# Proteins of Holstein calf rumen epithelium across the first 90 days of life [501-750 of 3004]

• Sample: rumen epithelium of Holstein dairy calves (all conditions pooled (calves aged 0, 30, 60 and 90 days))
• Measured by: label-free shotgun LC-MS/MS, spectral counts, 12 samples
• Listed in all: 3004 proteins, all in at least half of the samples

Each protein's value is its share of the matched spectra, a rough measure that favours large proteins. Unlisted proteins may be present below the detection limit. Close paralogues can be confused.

rank	symbol	name	share (ppm)	found_in
501	TOMM70	Mitochondrial import receptor subunit TOM70	540	12/12
502	USO1	General vesicular transport factor p115	540	12/12
503	GART	Trifunctional purine biosynthetic protein adenosine-3	530	12/12
504	BCKDHA	2-oxoisovalerate dehydrogenase subunit alpha, mitochondrial	530	12/12
505	MAP2K1	Dual specificity mitogen-activated protein kinase kinase 1	530	12/12
506	HDGF	Hepatoma-derived growth factor	530	12/12
507	P02081	Hemoglobin fetal subunit beta	530	12/12
508	HNRNPA3	Heterogeneous nuclear ribonucleoprotein A3	530	12/12
509	UGT1A1	UDP-glucuronosyltransferase	530	12/12
510	GARS1	Glycine--tRNA ligase	530	12/12
511	ASPN	Asporin	530	12/12
512	DSTN	Destrin	530	12/12
513	ETFB	Electron transfer flavoprotein subunit beta	520	12/12
514	CAVIN1	Caveolae associated protein 1	520	12/12
515	ACTR2	Actin-related protein 2	520	12/12
516	PSMC4	26S proteasome regulatory subunit 6B	520	12/12
517	SEPTIN7	Septin-7	520	12/12
518	TOP1	DNA topoisomerase I	520	12/12
519	CALM	Calmodulin	520	12/12
520	PSMA1	Proteasome subunit alpha type-1	520	12/12
521	CBR3	Carbonyl reductase (NADPH)	520	12/12
522	SF3B3	Splicing factor 3B subunit 3	520	12/12
523	PLG	Plasminogen	520	12/12
524	PRDX5	Peroxiredoxin-5, mitochondrial	520	12/12
525	TMEM43	Transmembrane protein 43	520	12/12
526	HNRNPH1	Heteroous nuclear ribonucleoprotein H1	520	12/12
527	CTSD	Cathepsin D	520	12/12
528	MAPK1	Mitogen-activated protein kinase 1	510	12/12
529	DECR1	2,4-dienoyl-CoA reductase [(3E)-enoyl-CoA-producing], mitochondrial	510	12/12
530	GC	Vitamin D-binding protein	510	12/12
531	ANXA7	Annexin A7	510	12/12
532	RCC2	Protein RCC2	510	12/12
533	RPS2	Small ribosomal subunit protein uS5	510	12/12
534	NDRG1	Protein NDRG1	510	12/12
535	MYO1B	Myosin IB	510	12/12
536	RPL9	Large ribosomal subunit protein uL6	510	12/12
537	TWF2	Twinfilin actin binding protein 2	510	12/12
538	ILK	Scaffold protein ILK	510	12/12
539	RAN	GTP-binding nuclear protein Ran	510	12/12
540	DLD	Dihydrolipoyl dehydrogenase, mitochondrial	510	12/12
541	VAT1	Synaptic vesicle membrane protein VAT-1 homolog	510	12/12
542	ETF1	Eukaryotic peptide chain release factor subunit 1	510	12/12
543	HBB	Hemoglobin subunit beta	510	11/12
544	NID2	Nidogen-2	510	12/12
545	RAB7A	Ras-related protein Rab-7a	500	12/12
546	HMGCL	Hydroxymethylglutaryl-CoA lyase, mitochondrial	500	12/12
547	HSPE1	10 kDa heat shock protein, mitochondrial	500	12/12
548	APEH	Acylamino-acid-releasing enzyme	500	12/12
549	FLII	FLII actin remodeling protein	500	12/12
550	CLIP1	CAP-Gly domain containing linker protein 1	500	12/12
551	PSME1	Proteasome activator complex subunit 1	500	12/12
552	MYL6	Myosin light polypeptide 6	500	12/12
553	ME2	Malic enzyme	500	12/12
554	ATL3	Atlastin GTPase 3	500	12/12
555	ARHGDIA	Rho GDP-dissociation inhibitor 1	500	12/12
556	PSMA7	Proteasome subunit alpha type-7	490	12/12
557	S100A12	Protein S100-A12	490	12/12
558	RPL10A	Large ribosomal subunit protein uL1	490	12/12
559	S100A9	Protein S100-A9	490	12/12
560	DLST	Dihydrolipoyllysine-residue succinyltransferase component of 2-oxoglutarate dehydrogenase complex, mitochondrial	490	12/12
561	CAPZA1	F-actin-capping protein subunit alpha-1	490	12/12
562	EFTUD2	116 kDa U5 small nuclear ribonucleoprotein component	490	12/12
563	CRYBG1	Crystallin beta-gamma domain containing 1	490	12/12
564	TRIM28	Transcription intermediary factor 1-beta	490	12/12
565	DHX15	ATP-dependent RNA helicase DHX15	490	12/12
566	GLRX3	Glutaredoxin-3	480	12/12
567	Q6B411	Lysozyme C, milk isozyme	480	11/12
568	UTRN	Utrophin	480	10/12
569	GSTM1	Glutathione S-transferase Mu 1	480	12/12
570	RAB1A	small monomeric GTPase	480	12/12
571	SSB	Lupus La protein homolog	480	12/12
572	NOP56	Nucleolar protein 56	480	12/12
573	CALU	Calumenin	480	12/12
574	IQGAP2	IQ motif containing GTPase activating protein 2	480	11/12
575	MPST	Sulfurtransferase	480	12/12
576	ATP5PD	ATP synthase peripheral stalk subunit d, mitochondrial	480	12/12
577	ARF4	ADP-ribosylation factor 4	480	12/12
578	PRKCSH	Glucosidase 2 subunit beta	480	12/12
579	DCTN2	Dynactin subunit 2	480	12/12
580	UCHL3	Ubiquitin carboxyl-terminal hydrolase isozyme L3	480	12/12
581	ADK	Adenosine kinase	480	12/12
582	ATP5PB	ATP synthase peripheral stalk subunit b, mitochondrial	480	12/12
583	UGGT1	UDP-glucose ceramide glucosyltransferase-like 1	480	12/12
584	EIF2S1	Eukaryotic translation initiation factor 2 subunit 1	480	12/12
585	FGG	Fibrinogen gamma-B chain	480	12/12
586	HNRNPD	Heterogeneous nuclear ribonucleoprotein D0	470	12/12
587	EEF1D	Elongation factor 1-delta	470	12/12
588	PDHB	Pyruvate dehydrogenase E1 component subunit beta, mitochondrial	470	12/12
589	PSMD6	26S proteasome non-ATPase regulatory subunit 6	470	12/12
590	SEPTIN2	Septin-2	470	12/12
591	HPRT1	Hypoxanthine-guanine phosphoribosyltransferase	470	12/12
592	SEPTIN9	Septin 9	470	12/12
593	HSD17B4	Peroxisomal multifunctional enzyme type 2	470	12/12
594	GNB2	Guanine nucleotide-binding protein G(I)/G(S)/G(T) subunit beta-2	470	12/12
595	PSMC1	26S proteasome regulatory subunit 4	470	12/12
596	SUCLG1	Succinate--CoA ligase [ADP/GDP-forming] subunit alpha, mitochondrial	470	12/12
597	COL17A1	Collagen alpha-1(XVII) chain	470	12/12
598	PPP2CB	Serine/threonine-protein phosphatase 2A catalytic subunit beta isoform	470	12/12
599	RPL8	Large ribosomal subunit protein uL2	470	12/12
600	SH3BP1	SH3 domain binding protein 1	470	12/12
601	PREP	Prolyl endopeptidase	470	12/12
602	G3BP1	Ras GTPase-activating protein-binding protein 1	460	12/12
603	CFB	Complement factor B	460	12/12
604	HARS1	Histidine--tRNA ligase, cytoplasmic	460	12/12
605	GLG1	Golgi apparatus protein 1	460	12/12
606	ATP5PO	ATP synthase peripheral stalk subunit OSCP, mitochondrial	460	12/12
607	MYBBP1A	MYB binding protein 1a	460	12/12
608	PCYOX1	Prenylcysteine oxidase 1	460	12/12
609	CAPG	Macrophage-capping protein	460	12/12
610	RPS12	Small ribosomal subunit protein eS12	460	12/12
611	GJA1	Gap junction alpha-1 protein	460	12/12
612	OLA1	Obg-like ATPase 1	460	12/12
613	RPL6	Large ribosomal subunit protein eL6	460	12/12
614	FARSB	Phenylalanine--tRNA ligase beta subunit	460	12/12
615	EMD	EMD protein	460	12/12
616	ACTR1A	Beta-centractin	460	12/12
617	GLO1	Lactoylglutathione lyase	460	12/12
618	APEX1	DNA repair nuclease/redox regulator APEX1	460	12/12
619	MYO6	Unconventional myosin-VI	460	12/12
620	ACAT2	Acetyl-CoA acetyltransferase 2	460	12/12
621	SEC23A	Protein transport protein Sec23A	450	12/12
622	SERPINB6	Serpin B6	450	12/12
623	YBX1	Y-box-binding protein 1	450	12/12
624	CORO1C	Coronin	450	12/12
625	HSD17B10	3-hydroxyacyl-CoA dehydrogenase type-2	450	12/12
626	LOC100848804	Uncharacterized protein	450	12/12
627	EMILIN1	EMILIN-1	450	12/12
628	NUP93	Nuclear pore complex protein Nup93	450	12/12
629	ALDH6A1	Methylmalonate-semialdehyde/malonate-semialdehyde dehydrogenase [acylating], mitochondrial	450	12/12
630	NAA15	N-alpha-acetyltransferase 15, NatA auxiliary subunit	450	12/12
631	TMPO	Thymopoietin	450	12/12
632	CSDE1	Cold shock domain-containing protein E1	450	12/12
633	PSMC3	26S proteasome regulatory subunit 6A	450	12/12
634	ST13	Heat shock 70kD protein binding protein	450	12/12
635	DNAJB1	DnaJ homolog subfamily B member 1	450	12/12
636	RAB11B	Ras-related protein Rab-11B	450	12/12
637	PAICS	Phosphoribosylaminoimidazole carboxylase	450	12/12
638	SERPINA3-2	Serpin A3-2	450	12/12
639	PSMA6	Proteasome subunit alpha type-6	450	12/12
640	H2AC20	Histone H2A type 2-C	440	12/12
641	LGALS1	Galectin-1	440	12/12
642	PSMB5	Proteasome subunit beta type-5	440	12/12
643	MYL9	Myosin regulatory light polypeptide 9	440	12/12
644	EIF3I	Eukaryotic translation initiation factor 3 subunit I	440	12/12
645	S100A4	Protein S100-A4	440	12/12
646	LASP1	LIM and SH3 domain protein 1	440	12/12
647	LAMA3	Laminin subunit alpha-3	440	10/12
648	A1BG	Alpha-1B-glycoprotein	440	12/12
649	MAPRE1	Microtubule-associated protein RP/EB family member 1	440	12/12
650	DDX5	Probable ATP-dependent RNA helicase DDX5	440	12/12
651	EIF2S2	Eukaryotic translation initiation factor 2 subunit 2	440	12/12
652	MTAP	S-methyl-5'-thioadenosine phosphorylase	440	12/12
653	ITIH4	Inter-alpha-trypsin inhibitor heavy chain H4	440	12/12
654	PPID	Peptidyl-prolyl cis-trans isomerase D	440	12/12
655	PRKAR2A	cAMP-dependent protein kinase type II-alpha regulatory subunit	440	12/12
656	ALAD	Delta-aminolevulinic acid dehydratase	430	12/12
657	RAB14	Ras-related protein Rab-14	430	12/12
658	UQCRFS1	Cytochrome b-c1 complex subunit Rieske, mitochondrial	430	12/12
659	DBI	Acyl-CoA-binding protein	430	12/12
660	CAPNS1	Calpain small subunit 1	430	12/12
661	PSMA5	Proteasome subunit alpha type-5	430	12/12
662	EIF4G2	Eukaryotic translation initiation factor 4 gamma 2	430	12/12
663	SERPINB13	Serpin family B member 13	430	12/12
664	LRRFIP1	LRR binding FLII interacting protein 1	430	12/12
665	CMPK1	UMP-CMP kinase	430	12/12
666	WARS1	Tryptophan--tRNA ligase, cytoplasmic	430	12/12
667	Q5J801	Endopin 2B	430	12/12
668	LMAN2	LMAN2 protein	430	12/12
669	RPLP0	Large ribosomal subunit protein uL10	430	12/12
670	SNX2	Sorting nexin-2	430	12/12
671	SEC24C	SEC24 homolog C, COPII coat complex component	430	12/12
672	PAK2	non-specific serine/threonine protein kinase	430	12/12
673	SDHB	Succinate dehydrogenase [ubiquinone] iron-sulfur subunit, mitochondrial	430	12/12
674	PSMC6	26S proteasome regulatory subunit 10B	430	12/12
675	PCK2	Phosphoenolpyruvate carboxykinase	430	11/12
676	FBP1	Fructose-1,6-bisphosphatase 1	430	12/12
677	GDI1	Rab GDP dissociation inhibitor alpha	420	12/12
678	MCM5	DNA replication licensing factor MCM5	420	12/12
679	DNM1L	Dynamin-1-like protein	420	12/12
680	RAD23B	UV excision repair protein RAD23 homolog B	420	12/12
681	NCKAP1	Nck-associated protein 1	420	12/12
682	PCNA	Proliferating cell nuclear antigen	420	12/12
683	PSMD13	26S proteasome non-ATPase regulatory subunit 13	420	12/12
684	RBBP7	Histone-binding protein RBBP7	420	12/12
685	GSPT1	GSPT1 protein	420	12/12
686	LAMA5	Laminin subunit alpha-5	420	12/12
687	EGFR	Receptor protein-tyrosine kinase	420	12/12
688	TMPRSS11BNL	Transmembrane protease serine	420	12/12
689	ANP32A	Acidic leucine-rich nuclear phosphoprotein 32 family member A	420	12/12
690	COX4I1	Cytochrome c oxidase subunit 4 isoform 1, mitochondrial	420	12/12
691	RPS15A	Small ribosomal subunit protein uS8	420	12/12
692	LOC783879	Glutathione S-transferase	420	12/12
693	PPP2R2A	Serine/threonine-protein phosphatase 2A 55 kDa regulatory subunit B	420	12/12
694	RPN2	Dolichyl-diphosphooligosaccharide--protein glycosyltransferase subunit 2	420	12/12
695	FBL	FBL protein	420	12/12
696	GSTA1	Glutathione S-transferase A1	420	12/12
697	GPX1	Glutathione peroxidase 1	410	12/12
698	EIF3D	Eukaryotic translation initiation factor 3 subunit D	410	12/12
699	SEPTIN11	Septin-11	410	12/12
700	CDH1	Cadherin-1	410	12/12
701	EIF4B	Eukaryotic translation initiation factor 4B	410	12/12
702	PPP1CB	Serine/threonine-protein phosphatase PP1-beta catalytic subunit	410	12/12
703	DDOST	Dolichyl-diphosphooligosaccharide--protein glycosyltransferase 48 kDa subunit	410	12/12
704	VPS4B	Vacuolar protein sorting-associated protein 4B	410	12/12
705	USP5	Ubiquitin carboxyl-terminal hydrolase	410	12/12
706	MARS1	Methionine--tRNA ligase, cytoplasmic	410	12/12
707	SERPIND1	Serpin family D member 1	410	11/12
708	RTN4	Reticulon	410	12/12
709	CDC37	Hsp90 co-chaperone Cdc37	410	12/12
710	EIF5	Eukaryotic translation initiation factor 5	410	12/12
711	CYCS	Cytochrome c	410	12/12
712	TPP2	Tripeptidyl-peptidase 2	410	12/12
713	PTK7	Inactive tyrosine-protein kinase 7	410	12/12
714	VAPA	Vesicle-associated membrane protein-associated protein A	410	12/12
715	HNRNPR	Heteroous nuclear ribonucleoprotein R	410	12/12
716	TPM1	Tropomyosin alpha-1 chain	410	12/12
717	CSNK2A1	Casein kinase II subunit alpha	410	12/12
718	RPL10	Large ribosomal subunit protein uL16	410	12/12
719	QDPR	Dihydropteridine reductase	410	12/12
720	NOP58	Nucleolar protein 58	410	12/12
721	CSAD	Cysteine sulfinic acid decarboxylase	400	12/12
722	KNG1	Kininogen-1	400	12/12
723	RPLP2	Large ribosomal subunit protein P2	400	12/12
724	COL18A1	Collagen type XVIII alpha 1 chain	400	12/12
725	ATP5F1C	ATP synthase F(1) complex subunit gamma, mitochondrial	400	12/12
726	CNP	2',3'-cyclic-nucleotide 3'-phosphodiesterase	400	12/12
727	GBA3	Cytosolic beta-glucosidase	400	12/12
728	ANXA11	Annexin A11	400	12/12
729	ABCF1	ATP-binding cassette sub-family F member 1	400	12/12
730	IARS2	Isoleucine--tRNA ligase, mitochondrial	400	12/12
731	RPS18	Small ribosomal subunit protein uS13	400	12/12
732	PSMD7	26S proteasome non-ATPase regulatory subunit 7	400	12/12
733	PYCR3	Pyrroline-5-carboxylate reductase 3	400	12/12
734	CAMK2D	Calcium/calmodulin-dependent protein kinase type II subunit delta	400	12/12
735	APRT	Adenine phosphoribosyltransferase	400	12/12
736	YWHAG	14-3-3 protein gamma	400	12/12
737	PSMD12	26S proteasome non-ATPase regulatory subunit 12	400	12/12
738	TMOD3	Tropomodulin 3	400	12/12
739	RPL23A	Large ribosomal subunit protein uL23	400	12/12
740	ADA	Adenosine deaminase	400	12/12
741	RPL32	Large ribosomal subunit protein eL32	400	12/12
742	PACSIN2	Protein kinase C and casein kinase substrate in neurons 2	390	12/12
743	GOT1	Aspartate aminotransferase, cytoplasmic	390	12/12
744	DYNC1LI1	Dynein light intermediate chain	390	12/12
745	FARSA	Phenylalanine--tRNA ligase alpha subunit	390	12/12
746	UNC45A	Protein unc-45 homolog A	390	12/12
747	RPL17	Large ribosomal subunit protein uL22	390	12/12
748	ACOT2	ACOT2 protein	390	12/12
749	NHERF1	Na(+)/H(+) exchange regulatory cofactor NHE-RF1	390	12/12
750	AP-B	Aminopeptidase B	390	12/12